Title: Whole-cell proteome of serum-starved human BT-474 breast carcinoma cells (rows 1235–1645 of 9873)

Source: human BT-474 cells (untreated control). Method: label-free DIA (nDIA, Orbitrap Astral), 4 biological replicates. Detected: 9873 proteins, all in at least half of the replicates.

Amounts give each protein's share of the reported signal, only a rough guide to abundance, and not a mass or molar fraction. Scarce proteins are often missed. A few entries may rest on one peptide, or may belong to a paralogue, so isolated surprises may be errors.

CPSF3 (Cleavage and polyadenylation specificity factor subunit 3): 140 ppm; GFM1 (Elongation factor G, mitochondrial): 140 ppm; AKR1A1 (Aldo-keto reductase family 1 member A1): 140 ppm; GNAI2 (Guanine nucleotide-binding protein G(i) subunit alpha-2): 140 ppm; VAMP3 (Vesicle-associated membrane protein 3): 140 ppm; ALOX15B (Polyunsaturated fatty acid lipoxygenase ALOX15B): 140 ppm; SRP68 (Signal recognition particle subunit SRP68): 140 ppm; CORO1C (Coronin-1C): 140 ppm; BAZ1B (Tyrosine-protein kinase BAZ1B): 140 ppm; PCYT1B (Choline-phosphate cytidylyltransferase B): 140 ppm; ACADM (Medium-chain specific acyl-CoA dehydrogenase, mitochondrial): 140 ppm; FAF2 (FAS-associated factor 2): 140 ppm; NRAS (GTPase NRas): 140 ppm; VKORC1L1 (Vitamin K epoxide reductase complex subunit 1-like protein 1): 140 ppm; DNMT1 (DNA (cytosine-5)-methyltransferase 1): 140 ppm; EDC4 (Enhancer of mRNA-decapping protein 4): 140 ppm; ACSF2 (Medium-chain acyl-CoA ligase ACSF2, mitochondrial): 140 ppm; LANCL1 (Glutathione S-transferase LANCL1): 140 ppm; NOLC1 (Nucleolar and coiled-body phosphoprotein 1): 140 ppm; SUMO1 (Small ubiquitin-related modifier 1): 140 ppm.
BTF3 (Transcription factor BTF3): 140 ppm; LBR (Delta(14)-sterol reductase LBR): 140 ppm; DNPEP (Aspartyl aminopeptidase): 140 ppm; UFL1 (E3 UFM1-protein ligase 1): 140 ppm; QDPR (Dihydropteridine reductase): 140 ppm; WDR77 (Methylosome protein WDR77): 140 ppm; PMPCA (Mitochondrial-processing peptidase subunit alpha): 140 ppm; EFHD2 (EF-hand domain-containing protein D2): 140 ppm; ATP1A2 (Sodium/potassium-transporting ATPase subunit alpha-2): 140 ppm; RBM25 (RNA-binding protein 25): 140 ppm; PSMB4 (Proteasome subunit beta type-4): 140 ppm; TPR (Nucleoprotein TPR): 140 ppm; PPP2R5C (Serine/threonine-protein phosphatase 2A 56 kDa regulatory subunit gamma isoform): 140 ppm; PACSIN2 (Protein kinase C and casein kinase substrate in neurons protein 2): 140 ppm; TMEM123 (Porimin): 140 ppm; OCIAD1 (OCIA domain-containing protein 1): 140 ppm; FIS1 (Mitochondrial fission 1 protein): 140 ppm; CRABP2 (Cellular retinoic acid-binding protein 2): 140 ppm; MRPL19 (Large ribosomal subunit protein bL19m): 140 ppm; PAFAH1B1 (Platelet-activating factor acetylhydrolase IB subunit beta): 140 ppm.
PSMD13 (26S proteasome non-ATPase regulatory subunit 13): 140 ppm; GOLGA2 (Golgin subfamily A member 2): 140 ppm; TRIP13 (Pachytene checkpoint protein 2 homolog): 140 ppm; GORASP2 (Golgi reassembly-stacking protein 2): 140 ppm; PAIP1 (Polyadenylate-binding protein-interacting protein 1): 140 ppm; PPID (Peptidyl-prolyl cis-trans isomerase D): 140 ppm; MRPL58 (Large ribosomal subunit protein mL62): 140 ppm; ACIN1 (Apoptotic chromatin condensation inducer in the nucleus): 140 ppm; ALDH3A2 (Aldehyde dehydrogenase family 3 member A2): 140 ppm; NOP2 (28S rRNA (cytosine(4447)-C(5))-methyltransferase): 140 ppm; RFC2 (Replication factor C subunit 2): 140 ppm; NUP205 (Nuclear pore complex protein Nup205): 140 ppm; SPTBN1 (Spectrin beta chain, non-erythrocytic 1): 140 ppm; UBA6 (Ubiquitin-like modifier-activating enzyme 6): 140 ppm; HPCAL1 (Hippocalcin-like protein 1): 140 ppm; CUTA (Protein CutA): 140 ppm; FLAD1 (FAD synthase): 140 ppm; AP1S1 (AP-1 complex subunit sigma-1A): 140 ppm; FBP1 (Fructose-1,6-bisphosphatase 1): 140 ppm; NCSTN (Nicastrin): 140 ppm.
SELENBP1 (Methanethiol oxidase): 140 ppm; PAK1 (Serine/threonine-protein kinase PAK 1): 140 ppm; HUWE1 (E3 ubiquitin-protein ligase HUWE1): 130 ppm; SSR1 (Translocon-associated protein subunit alpha): 130 ppm; DPM1 (Dolichol-phosphate mannosyltransferase subunit 1): 130 ppm; SCCPDH (Saccharopine dehydrogenase-like oxidoreductase): 130 ppm; SNRNP40 (U5 small nuclear ribonucleoprotein 40 kDa protein): 130 ppm; UBE2D2 (Ubiquitin-conjugating enzyme E2 D2): 130 ppm; CHLSN (Protein cholesin): 130 ppm; EPHX1 (Epoxide hydrolase 1): 130 ppm; TM9SF2 (Transmembrane 9 superfamily member 2): 130 ppm; SYNE1 (Nesprin-1): 130 ppm; COPS4 (COP9 signalosome complex subunit 4): 130 ppm; LAMTOR5 (Ragulator complex protein LAMTOR5): 130 ppm; RABL6 (Rab-like protein 6): 130 ppm; UBE2Z (Ubiquitin-conjugating enzyme E2 Z): 130 ppm; CKAP5 (Cytoskeleton-associated protein 5): 130 ppm; ERP44 (Endoplasmic reticulum resident protein 44): 130 ppm; TIMM9 (Mitochondrial import inner membrane translocase subunit Tim9): 130 ppm; SPCS1 (Signal peptidase complex subunit 1): 130 ppm.
HEBP2 (Heme-binding protein 2): 130 ppm; CLPX (ATP-dependent clpX-like chaperone, mitochondrial): 130 ppm; MRPL40 (Large ribosomal subunit protein mL40): 130 ppm; FKBP9 (Peptidyl-prolyl cis-trans isomerase FKBP9): 130 ppm; PFDN1 (Prefoldin subunit 1): 130 ppm; TOMM22 (Mitochondrial import receptor subunit TOM22 homolog): 130 ppm; GNS (N-acetylglucosamine-6-sulfatase): 130 ppm; PPP1R12A (Protein phosphatase 1 regulatory subunit 12A): 130 ppm; NOL3 (Nucleolar protein 3): 130 ppm; GIPC2 (PDZ domain-containing protein GIPC2): 130 ppm; TKFC (Triokinase/FMN cyclase): 130 ppm; RDH11 (Retinol dehydrogenase 11): 130 ppm; DDAH1 (N(G),N(G)-dimethylarginine dimethylaminohydrolase 1): 130 ppm; ATP6V0D1 (V-type proton ATPase subunit d 1): 130 ppm; RRS1 (Ribosome biogenesis regulatory protein homolog): 130 ppm; HIBCH (3-hydroxyisobutyryl-CoA hydrolase, mitochondrial): 130 ppm; YBX3 (Y-box-binding protein 3): 130 ppm; LAMTOR1 (Ragulator complex protein LAMTOR1): 130 ppm; CASP6 (Caspase-6): 130 ppm; TAX1BP3 (Tax1-binding protein 3): 130 ppm.
DDX19A (ATP-dependent RNA helicase DDX19A): 130 ppm; SMU1 (WD40 repeat-containing protein SMU1): 130 ppm; BOLA2 (BolA-like protein 2): 130 ppm; PRPF40A (Pre-mRNA-processing factor 40 homolog A): 130 ppm; PCYOX1 (Prenylcysteine oxidase 1): 130 ppm; HCFC1 (Host cell factor 1): 130 ppm; TWF2 (Twinfilin-2): 130 ppm; LAD1 (Ladinin-1): 130 ppm; NUMA1 (Nuclear mitotic apparatus protein 1): 130 ppm; LPCAT1 (Lysophosphatidylcholine acyltransferase 1): 130 ppm; PPP1R7 (Protein phosphatase 1 regulatory subunit 7): 130 ppm; DIAPH1 (Protein diaphanous homolog 1): 130 ppm; GLS (Glutaminase kidney isoform, mitochondrial): 130 ppm; LSM6 (U6 snRNA-associated Sm-like protein LSm6): 130 ppm; CNOT1 (CCR4-NOT transcription complex subunit 1): 130 ppm; GNPNAT1 (Glucosamine 6-phosphate N-acetyltransferase): 130 ppm; COPS6 (COP9 signalosome complex subunit 6): 130 ppm; TRIR (Telomerase RNA component interacting RNase): 130 ppm; CASP3 (Caspase-3): 130 ppm; FXR1 (RNA-binding protein FXR1): 130 ppm.
SEC13 (Protein SEC13 homolog): 130 ppm; EIF2S2 (Eukaryotic translation initiation factor 2 subunit 2): 130 ppm; POLR2E (DNA-directed RNA polymerases I, II, and III subunit RPABC1): 130 ppm; TCEA1 (Transcription elongation factor A protein 1): 130 ppm; VPS29 (Vacuolar protein sorting-associated protein 29): 130 ppm; RAVER1 (Ribonucleoprotein PTB-binding 1): 130 ppm; PRPSAP1 (Phosphoribosyl pyrophosphate synthase-associated protein 1): 130 ppm; MRPS22 (Small ribosomal subunit protein mS22): 130 ppm; CCAR1 (Cell division cycle and apoptosis regulator protein 1): 130 ppm; LANCL2 (LanC-like protein 2): 130 ppm; TP53RK (EKC/KEOPS complex subunit TP53RK): 130 ppm; ADAR (Double-stranded RNA-specific adenosine deaminase): 130 ppm; DRG1 (Developmentally-regulated GTP-binding protein 1): 130 ppm; THOC6 (THO complex subunit 6): 130 ppm; NDUFAF3 (NADH dehydrogenase [ubiquinone] 1 alpha subcomplex assembly factor 3): 130 ppm; UNC45A (Protein unc-45 homolog A): 130 ppm; NRDC (Nardilysin): 130 ppm; SOD2 (Superoxide dismutase [Mn], mitochondrial): 130 ppm; PRRC1 (Protein PRRC1): 130 ppm; BPNT2 (Golgi-resident adenosine 3',5'-bisphosphate 3'-phosphatase): 130 ppm.
POLDIP2 (Polymerase delta-interacting protein 2): 130 ppm; NUP153 (Nuclear pore complex protein Nup153): 130 ppm; GNAS (Guanine nucleotide-binding protein G(s) subunit alpha isoforms XLas): 130 ppm; ALCAM (CD166 antigen): 130 ppm; CIAPIN1 (Anamorsin): 130 ppm; PPM1G (Protein phosphatase 1G): 130 ppm; SAE1 (SUMO-activating enzyme subunit 1): 130 ppm; DHCR7 (7-dehydrocholesterol reductase): 130 ppm; EIF1 (Eukaryotic translation initiation factor 1): 130 ppm; FUBP3 (Far upstream element-binding protein 3): 130 ppm; MTHFD2 (Bifunctional methylenetetrahydrofolate dehydrogenase/cyclohydrolase, mitochondrial): 130 ppm; AP3D1 (AP-3 complex subunit delta-1): 120 ppm; UBXN1 (UBX domain-containing protein 1): 120 ppm; NUP210 (Nuclear pore membrane glycoprotein 210): 120 ppm; GNA13 (Guanine nucleotide-binding protein subunit alpha-13): 120 ppm; MRPS34 (Small ribosomal subunit protein mS34): 120 ppm; LAMTOR3 (Ragulator complex protein LAMTOR3): 120 ppm; ATP6V1E1 (V-type proton ATPase subunit E 1): 120 ppm; UFD1 (Ubiquitin recognition factor in ER-associated degradation protein 1): 120 ppm; NDUFA13 (NADH dehydrogenase [ubiquinone] 1 alpha subcomplex subunit 13): 120 ppm.
MAGT1 (Dolichyl-diphosphooligosaccharide--protein glycosyltransferase subunit MAGT1): 120 ppm; HSPBP1 (Hsp70-binding protein 1): 120 ppm; EBNA1BP2 (Probable rRNA-processing protein EBP2): 120 ppm; FADS2 (Acyl-CoA 6-desaturase): 120 ppm; PRPF4 (U4/U6 small nuclear ribonucleoprotein Prp4): 120 ppm; PLD3 (5'-3' exonuclease PLD3): 120 ppm; ABHD14B (Putative protein-lysine deacylase ABHD14B): 120 ppm; AP2S1 (AP-2 complex subunit sigma): 120 ppm; NEDD4L (E3 ubiquitin-protein ligase NEDD4-like): 120 ppm; TRA2A (Transformer-2 protein homolog alpha): 120 ppm; PRXL2A (Peroxiredoxin-like 2A): 120 ppm; BRIX1 (Ribosome biogenesis protein BRX1 homolog): 120 ppm; WDR43 (WD repeat-containing protein 43): 120 ppm; NAPG (Gamma-soluble NSF attachment protein): 120 ppm; ESYT2 (Extended synaptotagmin-2): 120 ppm; AKR7A2 (Aflatoxin B1 aldehyde reductase member 2): 120 ppm; RAB21 (Ras-related protein Rab-21): 120 ppm; NAPRT (Nicotinate phosphoribosyltransferase): 120 ppm; TCOF1 (Treacle protein): 120 ppm; HDGFL2 (Hepatoma-derived growth factor-related protein 2): 120 ppm.
KDM1A (Lysine-specific histone demethylase 1A): 120 ppm; MYEF2 (Myelin expression factor 2): 120 ppm; DAZAP1 (DAZ-associated protein 1): 120 ppm; LSS (Lanosterol synthase): 120 ppm; NDUFA11 (NADH dehydrogenase [ubiquinone] 1 alpha subcomplex subunit 11): 120 ppm; CLUH (Clustered mitochondria protein homolog): 120 ppm; EPS8L2 (Epidermal growth factor receptor kinase substrate 8-like protein 2): 120 ppm; ARL2 (ADP-ribosylation factor-like protein 2): 120 ppm; KLC2 (Kinesin light chain 2): 120 ppm; ATAD1 (Outer mitochondrial transmembrane helix translocase): 120 ppm; FAHD1 (Oxaloacetate tautomerase FAHD1, mitochondrial): 120 ppm; ME3 (NADP-dependent malic enzyme, mitochondrial): 120 ppm; ATP6V1G1 (V-type proton ATPase subunit G 1): 120 ppm; SMARCB1 (SWI/SNF-related matrix-associated actin-dependent regulator of chromatin subfamily B member 1): 120 ppm; ARL6IP5 (PRA1 family protein 3): 120 ppm; MBOAT7 (Membrane-bound acylglycerophosphatidylinositol O-acyltransferase MBOAT7): 120 ppm; PFKM (ATP-dependent 6-phosphofructokinase, muscle type): 120 ppm; SQSTM1 (Sequestosome-1): 120 ppm; PUS1 (Pseudouridylate synthase 1 homolog): 120 ppm; DCTPP1 (dCTP pyrophosphatase 1): 120 ppm.
ATXN10 (Ataxin-10): 120 ppm; CD2AP (CD2-associated protein): 120 ppm; DDX18 (ATP-dependent RNA helicase DDX18): 120 ppm; TXNRD1 (Thioredoxin reductase 1, cytoplasmic): 120 ppm; NIT2 (Omega-amidase NIT2): 120 ppm; CD99 (CD99 antigen): 120 ppm; ATP6V1B2 (V-type proton ATPase subunit B, brain isoform): 120 ppm; SMC1A (Structural maintenance of chromosomes protein 1A): 120 ppm; IRGQ (Immunity-related GTPase family Q protein): 120 ppm; ACAD9 (Complex I assembly factor ACAD9, mitochondrial): 120 ppm; SIX5 (Homeobox protein SIX5): 120 ppm; PPP3R1 (Calcineurin subunit B type 1): 120 ppm; MRTO4 (mRNA turnover protein 4 homolog): 120 ppm; PRKAR1A (cAMP-dependent protein kinase type I-alpha regulatory subunit): 120 ppm; SPR (Sepiapterin reductase): 120 ppm; NDUFB11 (NADH dehydrogenase [ubiquinone] 1 beta subcomplex subunit 11, mitochondrial): 120 ppm; CARS1 (Cysteine--tRNA ligase, cytoplasmic): 120 ppm; TRMT112 (Multifunctional methyltransferase subunit TRM112-like protein): 120 ppm; LRBA (Lipopolysaccharide-responsive and beige-like anchor protein): 120 ppm; IST1 (IST1 homolog): 120 ppm.
FAM3C (Protein FAM3C): 120 ppm; VBP1 (Prefoldin subunit 3): 120 ppm; RBM8A (RNA-binding protein 8A): 120 ppm; XPOT (Exportin-T): 120 ppm; SBDS (Ribosome maturation protein SBDS): 120 ppm; USP10 (Ubiquitin carboxyl-terminal hydrolase 10): 120 ppm; TMPRSS9 (Transmembrane protease serine 9): 120 ppm; PLS3 (Plastin-3): 120 ppm; SLC29A1 (Equilibrative nucleoside transporter 1): 120 ppm; DDX23 (Probable ATP-dependent RNA helicase DDX23): 120 ppm; ITGA3 (Integrin alpha-3): 120 ppm; MSH2 (DNA mismatch repair protein Msh2): 120 ppm; AGFG1 (Arf-GAP domain and FG repeat-containing protein 1): 120 ppm; MRPL15 (Large ribosomal subunit protein uL15m): 120 ppm; CLPB (Mitochondrial disaggregase): 120 ppm; MYCBP (c-Myc-binding protein): 120 ppm; DDX46 (Probable ATP-dependent RNA helicase DDX46): 120 ppm; GIPC3 (PDZ domain-containing protein GIPC3): 120 ppm; OCIAD2 (OCIA domain-containing protein 2): 120 ppm; CSDE1 (Cold shock domain-containing protein E1): 120 ppm.
COPS8 (COP9 signalosome complex subunit 8): 120 ppm; SNX9 (Sorting nexin-9): 120 ppm; SAFB (Scaffold attachment factor B1): 120 ppm; PPP2R2A (Serine/threonine-protein phosphatase 2A 55 kDa regulatory subunit B alpha isoform): 120 ppm; SULT2B1 (Sulfotransferase 2B1): 120 ppm; CDC5L (Cell division cycle 5-like protein): 120 ppm; TMOD3 (Tropomodulin-3): 120 ppm; IK (Protein Red): 120 ppm; SLC27A4 (Long-chain fatty acid transport protein 4): 120 ppm; NELFB (Negative elongation factor B): 120 ppm; WDR12 (Ribosome biogenesis protein WDR12): 120 ppm; HLA-A (HLA class I histocompatibility antigen, A alpha chain): 120 ppm; STT3B (Dolichyl-diphosphooligosaccharide--protein glycosyltransferase subunit STT3B): 120 ppm; CSNK2B (Casein kinase II subunit beta): 120 ppm; POLR2H (DNA-directed RNA polymerases I, II, and III subunit RPABC3): 120 ppm; COA6 (Cytochrome c oxidase assembly factor 6 homolog): 120 ppm; ACSL4 (Long-chain-fatty-acid--CoA ligase 4): 110 ppm; MIEN1 (Migration and invasion enhancer 1): 110 ppm; SEC23A (Protein transport protein Sec23A): 110 ppm; FXYD3 (FXYD domain-containing ion transport regulator 3): 110 ppm.
VAMP8 (Vesicle-associated membrane protein 8): 110 ppm; CHD3 (Chromodomain-helicase-DNA-binding protein 3): 110 ppm; SEPHS1 (Selenide, water dikinase 1): 110 ppm; NCKAP1 (Nck-associated protein 1): 110 ppm; CDK12 (Cyclin-dependent kinase 12): 110 ppm; MRPL39 (Large ribosomal subunit protein mL39): 110 ppm; ERLIN2 (Erlin-2): 110 ppm; KRR1 (KRR1 small subunit processome component homolog): 110 ppm; SMC4 (Structural maintenance of chromosomes protein 4): 110 ppm; MRPL46 (Large ribosomal subunit protein mL46): 110 ppm; BOP1 (Ribosome biogenesis protein BOP1): 110 ppm; NCLN (BOS complex subunit NCLN): 110 ppm; BPNT1 (3'(2'),5'-bisphosphate nucleotidase 1): 110 ppm; GMFB (Glia maturation factor beta): 110 ppm; CHCHD2 (Coiled-coil-helix-coiled-coil-helix domain-containing protein 2): 110 ppm; ATOX1 (Copper transport protein ATOX1): 110 ppm; CAB39 (Calcium-binding protein 39): 110 ppm; NLRP2 (NACHT, LRR and PYD domains-containing protein 2): 110 ppm; RPL7L1 (Ribosomal protein uL30-like): 110 ppm; CD151 (CD151 antigen): 110 ppm.
SNW1 (SNW domain-containing protein 1): 110 ppm; SMARCA4 (SWI/SNF-related matrix-associated actin-dependent regulator of chromatin subfamily A member 4): 110 ppm; STX7 (Syntaxin-7): 110 ppm; DNAJC8 (DnaJ homolog subfamily C member 8): 110 ppm; EPS15L1 (Epidermal growth factor receptor substrate 15-like 1): 110 ppm; PRRC2C (Protein PRRC2C): 110 ppm; CSNK1A1 (Casein kinase I isoform alpha): 110 ppm; DECR2 (Peroxisomal 2,4-dienoyl-CoA reductase [(3E)-enoyl-CoA-producing]): 110 ppm; DNAH5 (Dynein axonemal heavy chain 5): 110 ppm; MAIP1 (m-AAA protease-interacting protein 1, mitochondrial): 110 ppm; ARFGAP2 (ADP-ribosylation factor GTPase-activating protein 2): 110 ppm; AP3M1 (AP-3 complex subunit mu-1): 110 ppm; NDUFA9 (NADH dehydrogenase [ubiquinone] 1 alpha subcomplex subunit 9, mitochondrial): 110 ppm; IMPA1 (Inositol monophosphatase 1): 110 ppm; VPS25 (Vacuolar protein-sorting-associated protein 25): 110 ppm; MRPL3 (Large ribosomal subunit protein uL3m): 110 ppm; TXNRD2 (Thioredoxin reductase 2, mitochondrial): 110 ppm; RBM12 (RNA-binding protein 12): 110 ppm; CPSF1 (Cleavage and polyadenylation specificity factor subunit 1): 110 ppm; GIPC1 (PDZ domain-containing protein GIPC1): 110 ppm.
GNG12 (Guanine nucleotide-binding protein G(I)/G(S)/G(O) subunit gamma-12): 110 ppm; CNOT9 (CCR4-NOT transcription complex subunit 9): 110 ppm; SH3GL2 (Endophilin-A1): 110 ppm; GRB2 (Growth factor receptor-bound protein 2): 110 ppm; GNAI3 (Guanine nucleotide-binding protein G(i) subunit alpha-3): 110 ppm; TBRG4 (FAST kinase domain-containing protein 4): 110 ppm; LXN (Latexin): 110 ppm; EIF2AK2 (Interferon-induced, double-stranded RNA-activated protein kinase): 110 ppm; MRPL14 (Large ribosomal subunit protein uL14m): 110 ppm; STARD10 (START domain-containing protein 10): 110 ppm; SMS (Spermine synthase): 110 ppm; MRPL13 (Large ribosomal subunit protein uL13m): 110 ppm; PMM2 (Phosphomannomutase 2): 110 ppm; TOMM70 (Mitochondrial import receptor subunit TOM70): 110 ppm; FIP1L1 (Pre-mRNA 3'-end-processing factor FIP1): 110 ppm; MRPL9 (Large ribosomal subunit protein bL9m): 110 ppm; MRRF (Ribosome-recycling factor, mitochondrial): 110 ppm; POLR1C (DNA-directed RNA polymerases I and III subunit RPAC1): 110 ppm; CSK (Tyrosine-protein kinase CSK): 110 ppm; TXNDC12 (Thioredoxin domain-containing protein 12): 110 ppm.
SEC61B (Protein transport protein Sec61 subunit beta): 110 ppm; XPNPEP1 (Xaa-Pro aminopeptidase 1): 110 ppm; CISD2 (CDGSH iron-sulfur domain-containing protein 2): 110 ppm; ACTL6B (Actin-like protein 6B): 110 ppm; LNPK (Endoplasmic reticulum junction formation protein lunapark): 110 ppm; TRAPPC3 (Trafficking protein particle complex subunit 3): 110 ppm; ARL8A (ADP-ribosylation factor-like protein 8A): 110 ppm; DHRS4 (Dehydrogenase/reductase SDR family member 4): 110 ppm; ALDH6A1 (Methylmalonate-semialdehyde/malonate-semialdehyde dehydrogenase [acylating], mitochondrial): 110 ppm; GALK1 (Galactokinase): 110 ppm; RHOT2 (Mitochondrial Rho GTPase 2): 110 ppm; PAPSS1 (Bifunctional 3'-phosphoadenosine 5'-phosphosulfate synthase 1): 110 ppm; GLG1 (Golgi apparatus protein 1): 110 ppm; XPO7 (Exportin-7): 110 ppm; CLDN3 (Claudin-3): 110 ppm; MYG1 (MYG1 exonuclease): 110 ppm; TSG101 (Tumor susceptibility gene 101 protein): 110 ppm; NADK2 (NAD kinase 2, mitochondrial): 110 ppm; MSH6 (DNA mismatch repair protein Msh6): 110 ppm; SEC61A2 (Protein transport protein Sec61 subunit alpha isoform 2): 110 ppm.
NEK9 (Serine/threonine-protein kinase Nek9): 110 ppm; CHMP4A (Charged multivesicular body protein 4a): 110 ppm; MRPS28 (Small ribosomal subunit protein bS1m): 110 ppm; PTK7 (Inactive tyrosine-protein kinase 7): 110 ppm; NUP155 (Nuclear pore complex protein Nup155): 110 ppm; MRPL24 (Large ribosomal subunit protein uL24m): 110 ppm; CKMT1A (Creatine kinase U-type, mitochondrial): 110 ppm; UBR4 (E3 ubiquitin-protein ligase UBR4): 110 ppm; EML4 (Echinoderm microtubule-associated protein-like 4): 110 ppm; SRSF11 (Serine/arginine-rich splicing factor 11): 110 ppm; ATP6V1F (V-type proton ATPase subunit F): 110 ppm; NHP2 (H/ACA ribonucleoprotein complex subunit 2): 110 ppm; SNF8 (Vacuolar-sorting protein SNF8): 110 ppm; POLDIP3 (Polymerase delta-interacting protein 3): 110 ppm; GNPDA1 (Glucosamine-6-phosphate deaminase 1): 110 ppm; PTPN11 (Tyrosine-protein phosphatase non-receptor type 11): 110 ppm; CALML5 (Calmodulin-like protein 5): 110 ppm; DDX47 (Probable ATP-dependent RNA helicase DDX47): 110 ppm; CLNS1A (Methylosome subunit pICln): 110 ppm; CGGBP1 (CGG triplet repeat-binding protein 1): 110 ppm.
GSK3B (Glycogen synthase kinase-3 beta): 110 ppm; LSM12 (Protein LSM12): 110 ppm; RECQL (ATP-dependent DNA helicase Q1): 110 ppm; ADGRV1 (Adhesion G-protein coupled receptor V1): 110 ppm; MRPS17 (Small ribosomal subunit protein uS17m): 110 ppm; NDUFS2 (NADH dehydrogenase [ubiquinone] iron-sulfur protein 2, mitochondrial): 110 ppm; MRPL17 (Large ribosomal subunit protein bL17m): 110 ppm; RAB13 (Ras-related protein Rab-13): 110 ppm; KYAT3 (Kynurenine--oxoglutarate transaminase 3): 110 ppm; SMCHD1 (Structural maintenance of chromosomes flexible hinge domain-containing protein 1): 110 ppm; MTREX (Exosome RNA helicase MTR4): 110 ppm; TJP1 (Tight junction protein 1): 110 ppm; MSI2 (RNA-binding protein Musashi homolog 2): 110 ppm; RBM17 (Splicing factor 45): 110 ppm; CPOX (Oxygen-dependent coproporphyrinogen-III oxidase, mitochondrial): 110 ppm; TTC1 (Tetratricopeptide repeat protein 1): 110 ppm; TBCD (Tubulin-specific chaperone D): 110 ppm; SLC35B2 (Adenosine 3'-phospho 5'-phosphosulfate transporter 1): 110 ppm; NQO2 (Ribosyldihydronicotinamide dehydrogenase [quinone]): 110 ppm; SNX6 (Sorting nexin-6): 110 ppm.
POLR2B (DNA-directed RNA polymerase II subunit RPB2): 110 ppm; LRRC40 (Leucine-rich repeat-containing protein 40): 110 ppm; PITPNB (Phosphatidylinositol transfer protein beta isoform): 110 ppm; NDUFV1 (NADH dehydrogenase [ubiquinone] flavoprotein 1, mitochondrial): 110 ppm; FAH (Fumarylacetoacetase): 110 ppm; ATXN2L (Ataxin-2-like protein): 110 ppm; CRKL (Crk-like protein): 110 ppm; SCRIB (Protein scribble homolog): 110 ppm; WBP11 (WW domain-binding protein 11): 100 ppm; CTSZ (Cathepsin Z): 100 ppm; HSPA14 (Heat shock 70 kDa protein 14): 100 ppm; CTNNBL1 (Beta-catenin-like protein 1): 100 ppm; PITRM1 (Presequence protease, mitochondrial): 100 ppm; PDXK (Pyridoxal kinase): 100 ppm; UQCRB (Cytochrome b-c1 complex subunit 7): 100 ppm; ABHD10 (Palmitoyl-protein thioesterase ABHD10, mitochondrial): 100 ppm; KIF13B (Kinesin-like protein KIF13B): 100 ppm; GNA11 (Guanine nucleotide-binding protein subunit alpha-11): 100 ppm; MAPK3 (Mitogen-activated protein kinase 3): 100 ppm; RPL36AL (Ribosomal protein eL42-like): 100 ppm.
THOC2 (THO complex subunit 2): 100 ppm; FAM98A (Protein FAM98A): 100 ppm; GTPBP4 (GTP-binding protein 4): 100 ppm; PAAF1 (Proteasomal ATPase-associated factor 1): 100 ppm; MRI1 (Methylthioribose-1-phosphate isomerase): 100 ppm; CCDC47 (PAT complex subunit CCDC47): 100 ppm; PRPSAP2 (Phosphoribosyl pyrophosphate synthase-associated protein 2): 100 ppm; PRKRA (Interferon-inducible double-stranded RNA-dependent protein kinase activator A): 100 ppm; ABHD12 (Lysophosphatidylserine lipase ABHD12): 100 ppm; TMED7 (Transmembrane emp24 domain-containing protein 7): 100 ppm; DSP (Desmoplakin): 100 ppm.